# pus7 Pseudouridylate synthase 7 homolog, Danio rerio

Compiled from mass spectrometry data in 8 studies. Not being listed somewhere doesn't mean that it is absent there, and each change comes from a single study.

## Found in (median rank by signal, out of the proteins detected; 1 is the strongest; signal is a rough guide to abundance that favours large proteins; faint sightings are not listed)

larval trunk [rank 1700 of 5700 (1 study)]
liver [rank 1800 of 5200 (1 study)]
PAC2 cells [rank 2400 of 6400 (1 study)]
embryo [rank 2400 of 5700 (2 studies, 1500 to 3200)]
ventricle [rank 2700 of 5000 (1 study)]
sperm [rank 2700 of 4700 (1 study)]
atrium [rank 2900 of 5300 (1 study)]
larva [rank 3400 of 6000 (1 study)]

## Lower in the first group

day 14 (stationary phase) vs day 8 (exponential phase), in zebrafish PAC2 embryonic cell line cultured cells: 1.6-fold (n=4)
day 28 (late stationary phase) vs day 4 (early exponential phase), in zebrafish PAC2 embryonic cell line cultured cells: 2.1-fold (n=3)
day 18 (early stationary phase) vs day 7 (mid-exponential phase), in zebrafish PAC2 embryonic cell line cultured cells: 1.8-fold (n=3)